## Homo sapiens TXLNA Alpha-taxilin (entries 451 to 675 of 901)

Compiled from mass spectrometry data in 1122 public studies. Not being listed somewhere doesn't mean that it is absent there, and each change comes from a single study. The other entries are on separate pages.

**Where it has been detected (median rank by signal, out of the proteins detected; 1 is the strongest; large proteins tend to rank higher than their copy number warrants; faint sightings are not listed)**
  bone marrow mesenchymal progenitor cells	no. 1500 of 3500 (1 study)
  cartilage chondrocytes	no. 1500 of 3100 (1 study)
  RMG-1 cells	no. 1300 of 2500 (1 study)
  MUTZ-3 cells	no. 1700 of 4200 (1 study)
  esophagus	no. 1800 of 4600 (4 studies, 1300 to 2400)
  colon cancer cells	no. 2100 of 6100 (1 study)
  HK-2 cells	no. 1800 of 4600 (2 studies, 1700 to 1900)
  SK-N-SH cells (Homo sapiens with Japanese encephalitis virus)	no. 1500 of 3200 (1 study)
  MOLT-16 cells	no. 1600 of 3400 (1 study)
  peripheral blood mononuclear cells	no. 2100 of 6300 (3 studies, 1700 to 3100)
  HMEC-1 cells	no. 1500 of 3300 (1 study)
  2102Ep cells	no. 1500 of 3200 (1 study)
  iPS cells	no. 1700 of 3800 (4 studies, 1400 to 2100)
  AsPC-1 cells	no. 1700 of 4000 (3 studies, 1600 to 2800)
  OPM-2 cells	no. 2400 of 8100 (1 study)
  adipose-derived stem cells	no. 1500 of 3100 (1 study)
  ME-1 cells	no. 2000 of 5800 (1 study)
  Tig120 fibroblasts	no. 1600 of 3500 (1 study)
  HFE cells	no. 1100 of 1700 (1 study)
  pancreatic stellate cells	no. 1400 of 2600 (2 studies, 620 to 2200)
  AMO-1 cells	no. 2000 of 5300 (1 study)
  olfactory neuroepithelial cells	no. 1500 of 2900 (1 study)
  HMy2.C1R cells	no. 2400 of 7700 (1 study)
  C1R cells	no. 1300 of 2200 (1 study)
  22Rv1 cells	no. 2000 of 5200 (7 studies, 1100 to 2400)
  low-grade serous ovarian carcinoma cell lines	no. 2000 of 5500 (1 study)
  PL45 cells	no. 1400 of 2500 (1 study)
  LUHMES cells	no. 1900 of 4700 (2 studies, 1300 to 2500)
  bronchial epithelial cells	no. 1900 of 4600 (2 studies, 1600 to 2200)
  SK-N-SH cells (Homo sapiens with West Nile virus)	no. 1600 of 3200 (1 study)
  foreskin fibroblasts	no. 1500 of 3000 (3 studies, 680 to 1600)
  MKN45 cells	no. 1400 of 2400 (1 study)
  HSMM-C3 cells	no. 1800 of 4100 (1 study)
  colorectal tumor	no. 2200 of 6100 (3 studies, 1200 to 3600)
  HFF-1 cells (Homo sapiens with Monkeypox virus)	no. 1500 of 3000 (1 study)
  iPSC-derived neurons	no. 2300 of 6800 (6 studies, 760 to 3500)
  trophoblast stem cells	no. 2000 of 5200 (2 studies, 1800 to 2200)
  microglia	no. 2400 of 7200 (1 study)
  articular chondrocytes	no. 2400 of 7200 (1 study)
  urothelial tumor cells	no. 1700 of 3700 (1 study)
  hepatocytes	no. 1800 of 4100 (7 studies, 1300 to 2800)
  cardiac fibroblasts	no. 1600 of 3200 (2 studies, 1300 to 1900)
  intrahepatic cholangiocarcinoma cell lines	no. 1500 of 2700 (1 study)
  HD-MB03 cells	no. 1900 of 4300 (2 studies, 1200 to 2600)
  OE33 cells	no. 1900 of 4600 (2 studies, 1900 to 2000)
  macrophages	no. 1800 of 3900 (1 study)
  colon goblet cells	no. 2400 of 6800 (1 study)
  CFPAC-1 cells	no. 1400 of 2300 (1 study)
  pancreatic stroma	no. 2100 of 5300 (1 study)
  Mast97 cells	no. 2700 of 8700 (1 study)
  SGBS preadipocytes	no. 1500 of 2600 (1 study)
  skeletal muscle fibers	no. 1700 of 3200 (1 study)
  craniopharyngioma	no. 2100 of 5300 (1 study)
  iPSC-derived cardiac cells	no. 2400 of 6800 (1 study)
  SK-N-BE(2)-C cells	no. 2000 of 4700 (1 study)
  cerebral organoids	no. 2300 of 6100 (7 studies, 1400 to 3000)
  pancreatic β-like cell spheroids	no. 1400 of 2400 (1 study)
  H460 cells	no. 2000 of 4800 (2 studies, 1800 to 2300)
  oral squamous cell carcinoma	no. 2000 of 4600 (1 study)
  prostate tumor orthograft (Homo sapiens with Mus musculus)	no. 1500 of 2700 (1 study)
  lung microvascular endothelial cells	no. 2000 of 4600 (1 study)
  ML-2 cells	no. 2300 of 5800 (1 study)
  pancreatic islets	no. 2000 of 4700 (3 studies, 1400 to 2600)
  colon	no. 2000 of 4400 (5 studies, 1200 to 2800)
  tonsil	no. 2100 of 5000 (1 study)
  THP-1 cells (Homo sapiens with Mycobacterium marinum)	no. 1700 of 3100 (1 study)
  MKL-1 cells (Homo sapiens with Merkel cell polyomavirus)	no. 1900 of 3900 (1 study)
  mature monocyte-derived dendritic cells (Homo sapiens with human herpesvirus 2)	no. 1900 of 3800 (1 study)
  proximal tubular epithelial cells	no. 2400 of 6400 (1 study)
  pancreatic tumor epithelium	no. 1700 of 3200 (1 study)
  H4 neuroglioma cells	no. 1800 of 3500 (1 study)
  epithelial cells	no. 1600 of 2900 (1 study)
  hepatocyte-like cells	no. 1700 of 3300 (1 study)
  iPSC-derived midbrain dopaminergic neurons	no. 2500 of 6800 (2 studies, 2100 to 2900)
  MAST109 cells	no. 2900 of 8700 (1 study)
  Huh-7 Lunet cells	no. 1600 of 2700 (1 study)
  N/TERT-1 keratinocytes	no. 2500 of 6900 (1 study)
  MEG-01 cells	no. 2600 of 7300 (2 studies, 2600 to 2700)
  epidermis of skin equivalent	no. 1900 of 3700 (1 study)
  mature monocyte-derived dendritic cells (Homo sapiens with human herpesvirus 1)	no. 1900 of 3800 (1 study)
  intracellular in epithelial cells (Pseudomonas aeruginosa with Homo sapiens)	no. 2000 of 4200 (1 study)
  H1792 cells	no. 1700 of 2900 (1 study)
  monocyte-derived macrophages	no. 2300 of 5700 (7 studies, 1600 to 4200)
  primary hepatocytes	no. 2300 of 5400 (2 studies, 2200 to 2300)
  iPSC-derived cortical neurons	no. 2300 of 5500 (2 studies, 1400 to 3200)
  frontal lobe	no. 1700 of 2900 (1 study)
  colorectal adenoma	no. 2500 of 6300 (2 studies, 2200 to 2800)
  PEO1 cells	no. 2500 of 6300 (1 study)
  CaOV3 cells	no. 2200 of 5000 (1 study)
  colon mucosa	no. 2100 of 4600 (2 studies, 1700 to 2600)
  ChiPS4 cells	no. 1900 of 3900 (1 study)
  neuroepithelial stem cells	no. 1800 of 3200 (1 study)
  IMR-90 cells	no. 2700 of 7500 (1 study)
  brain organoids (Homo sapiens with Oropouche virus)	no. 2300 of 5200 (1 study)
  enteroids	no. 2500 of 6300 (1 study)
  monocyte-derived mature dendritic cells (Homo sapiens with Human alphaherpesvirus 1)	no. 2000 of 3900 (1 study)
  monocyte-derived mature dendritic cells (Homo sapiens with Human alphaherpesvirus 2)	no. 2000 of 3900 (1 study)
  monocyte-derived mature dendritic cells	no. 2000 of 3900 (1 study)
  testicular peritubular cells	no. 1600 of 2600 (2 studies, 770 to 2500)
  OVSAHO cells	no. 2300 of 5000 (1 study)
  mature monocyte-derived dendritic cells	no. 2000 of 3800 (1 study)
  hepatocyte spheroids	no. 1800 of 3200 (3 studies, 1200 to 2100)
  blood platelets	no. 2100 of 4100 (1 study)
  C3A cells	no. 1900 of 3400 (1 study)
  BJ fibroblasts	no. 1600 of 2500 (1 study)
  hTERT-BJ-5ta fibroblasts	no. 1600 of 2300 (1 study)
  HEK293T cells (Homo sapiens with Severe acute respiratory syndrome coronavirus 2)	no. 2300 of 5200 (1 study)
  RH36 cells	no. 2100 of 4300 (1 study)
  iPSC-derived microglia	no. 2600 of 6700 (2 studies, 2400 to 2900)
  pluripotent stem cell-derived neurons	no. 2100 of 4100 (1 study)
  iPSC-derived podocytes	no. 1900 of 3400 (1 study)
  melanoma tumor	no. 1700 of 2700 (1 study)
  granulosa cells	no. 2100 of 4000 (4 studies, 1500 to 2300)
  AML cells	no. 2500 of 6000 (3 studies, 1900 to 2700)
  OV231 cells	no. 2800 of 7200 (1 study)
  colon submucosa/wall	no. 1800 of 3000 (1 study)
  mobilized peripheral blood CD34+ cells	no. 3000 of 8300 (1 study)
  PC-3 and PC-3M cells	no. 1700 of 2600 (1 study)
  PeTa cells	no. 2000 of 3700 (1 study)
  BE(2)-C cells	no. 2500 of 5400 (2 studies, 1900 to 3000)
  AGS cells	no. 2400 of 5300 (3 studies, 2400 to 2600)
  patient-derived glioblastoma cells	no. 2100 of 4100 (1 study)
  esophageal epithelium	no. 1700 of 2500 (1 study)
  KCNR cells	no. 3100 of 8700 (1 study)
  CD4+ CAR-T cells	no. 2400 of 5100 (1 study)
  myotubes	no. 2300 of 4800 (1 study)
  IGROV1 cells	no. 2400 of 5200 (1 study)
  HCCLM3 cells	no. 2600 of 5800 (1 study)
  HCC1937 cells	no. 2200 of 4100 (1 study)
  honeycomb cyst airway	no. 2000 of 3500 (1 study)
  acute myeloid leukemia cells	no. 2300 of 4300 (1 study)
  MCF7-TR cells	no. 1900 of 3100 (1 study)
  leukemic stem/progenitor cells	no. 3100 of 7800 (1 study)
  lung tumor	no. 2400 of 4700 (3 studies, 2000 to 2500)
  pheochromocytoma cells	no. 2100 of 3600 (1 study)
  monocytes	no. 2000 of 3400 (2 studies, 2000 to 2100)
  iPSC-derived macrophages	no. 2600 of 5300 (3 studies, 2000 to 6200)
  iPSC-derived astrocytes	no. 2900 of 6800 (4 studies, 1400 to 4400)
  MDA-MB-415 cells	no. 2300 of 4000 (1 study)
  brainstem organoids	no. 2000 of 3000 (1 study)
  IMR-32 cells	no. 2000 of 3200 (1 study)
  HSC-6 cells	no. 2100 of 3200 (1 study)
  3D bone model	no. 2100 of 3300 (1 study)
  limbal epithelial stem cells	no. 2300 of 4100 (1 study)
  SCC-25 cells	no. 2100 of 3300 (1 study)
  patient-derived tumoroids	no. 3000 of 6600 (1 study)
  hepatic progenitor cells	no. 2100 of 3400 (1 study)
  SK-HEP-1 cells	no. 2200 of 3600 (1 study)
  KURAMOCHI cells	no. 2600 of 5100 (1 study)
  ES-2 cells	no. 2600 of 4800 (1 study)
  nasal epithelium ALI culture (Homo sapiens with Severe acute respiratory syndrome coronavirus 2)	no. 2400 of 4300 (1 study)
  nasal epithelium ALI culture	no. 2500 of 4300 (1 study)
  kidney	no. 2800 of 5400 (2 studies, 2600 to 3000)
  adrenal gland	no. 3200 of 6900 (2 studies, 2400 to 3900)
  kidney cortex	no. 3000 of 6200 (1 study)
  exocrine pancreas parenchyma	no. 3000 of 5900 (1 study)
  CuFi-5 cells	no. 2300 of 3700 (1 study)
  carotid atherosclerotic plaque	no. 2600 of 4400 (1 study)
  cortical organoids	no. 2900 of 5500 (2 studies, 2000 to 3700)
  iPSC-derived cardiomyocytes	no. 3100 of 6200 (5 studies, 1600 to 3300)
  high-grade glioma	no. 2600 of 4600 (1 study)
  NCI-H660 cells	no. 3800 of 9500 (1 study)
  JeKo-1 cells	no. 2900 of 5500 (1 study)
  subcutaneous adipose tissue	no. 2700 of 4800 (2 studies, 2400 to 3000)
  NIH:OVCAR-3 cells	no. 2800 of 4900 (1 study)
  liver	no. 2800 of 4900 (13 studies, middle half 2500 to 3100)
  iPSC-derived midbrain progenitor cells	no. 3300 of 6700 (1 study)
  thyroid gland	no. 2600 of 4100 (2 studies, 2400 to 2800)
  skin	no. 2900 of 5000 (4 studies, 1400 to 3400)
  iPSC-derived cardiomyocyte differentiation culture	no. 2700 of 4400 (1 study)
  cardiac organoids	no. 3000 of 5100 (2 studies, 2200 to 3700)
  white matter	no. 3400 of 6900 (1 study)
  pancreas	no. 3300 of 6300 (2 studies, 2800 to 3800)
  CD4+CCR6+ T cells	no. 2900 of 5000 (1 study)
  SW1463 cells	no. 3900 of 8600 (1 study)
  D283 Med cells	no. 4100 of 9600 (1 study)
  exocrine pancreas	no. 3600 of 6700 (1 study)
  prostate cancer organoids	no. 3700 of 7100 (1 study)
  endometrium	no. 2800 of 4000 (1 study)
  OVCAR-8 cells	no. 3400 of 6000 (1 study)
  brain	no. 3100 of 4900 (2 studies, 3000 to 3200)
  thoracic aorta	no. 3700 of 6800 (1 study)
  urinary bladder	no. 3000 of 4600 (1 study)
  medulloblastoma	no. 3900 of 7700 (2 studies, 3400 to 4500)
  jejunal enteroids	no. 3700 of 6700 (1 study)
  memory T cells	no. 3400 of 5500 (1 study)
  differentiated neural progenitor cells	no. 3600 of 5900 (1 study)
  skull	no. 3400 of 5100 (1 study)
  liver metastasis	no. 4000 of 7000 (1 study)
  peripheral blood AML blasts	no. 3500 of 5500 (1 study)
  hippocampus	no. 3300 of 4800 (1 study)
  perirhinal cortex	no. 3300 of 4900 (1 study)
  AML blasts	no. 3400 of 5000 (1 study)
  peripheral blood leukemia cells	no. 3600 of 5600 (3 studies, 3400 to 3700)
  sperm	no. 4000 of 6800 (2 studies, 2400 to 5700)
  CA1 region of hippocampus	no. 3600 of 5300 (1 study)
  placenta barrier model	no. 4100 of 7000 (1 study)
  skin tumor	no. 4000 of 6500 (1 study)
  iPSC-derived endothelial cells	no. 4000 of 6700 (1 study)
  myocardium	no. 3800 of 6000 (1 study)
  medulloblastoma tumor	no. 4600 of 8300 (1 study)
  vertebra	no. 3800 of 5700 (1 study)
  intestinal epithelial cell monolayers	no. 3700 of 5500 (1 study)
  anterior lens capsule	no. 3700 of 5500 (1 study)
  naive T cells	no. 3700 of 5400 (1 study)
  pelvis	no. 3800 of 5400 (1 study)
  skin organoid epidermis	no. 4300 of 7100 (1 study)

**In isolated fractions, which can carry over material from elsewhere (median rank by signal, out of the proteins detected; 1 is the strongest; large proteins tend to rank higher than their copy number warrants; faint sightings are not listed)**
  culture medium, virions (Mason-Pfizer monkey virus with Homo sapiens)	no. 18 of 140 (1 study)
  HEK293T cells, gel filtration complex fractions	no. 99 of 1500 (1 study)
  fibroblasts, organelles	no. 400 of 6700 (1 study)
  fibroblasts, organelles (Homo sapiens with Murine respirovirus)	no. 410 of 6700 (1 study)
  Huh7 cells, cytoplasm	no. 520 of 5700 (1 study)
  K562 cells, NP-40-soluble fraction	no. 540 of 5400 (1 study)
  HEK293F cells, sucrose cushion pellet	no. 340 of 2000 (1 study)
  MDA-MB-231 cells, culture medium	no. 460 of 3000 (1 study)
  MDA-MB-468 cells, culture medium	no. 520 of 2400 (1 study)
  HEK293T cells, microsomes	no. 860 of 6400 (1 study)
  BEAS-2B cells, nucleus	no. 650 of 3600 (1 study)
  HEK293 cells, soluble fraction	no. 760 of 4300 (1 study)
  HL-60 cells, nucleus	no. 500 of 1900 (1 study)
  HEK293 cells, nucleoplasm	no. 800 of 4000 (1 study)
  lung cancer cell lines, culture medium	no. 820 of 4100 (1 study)
  Huh7 cells, nucleus	no. 840 of 4200 (1 study)
  pancreatic cancer cell lines, culture medium	no. 870 of 4100 (1 study)
  HEK293T cells, lysosomes	no. 720 of 2600 (1 study)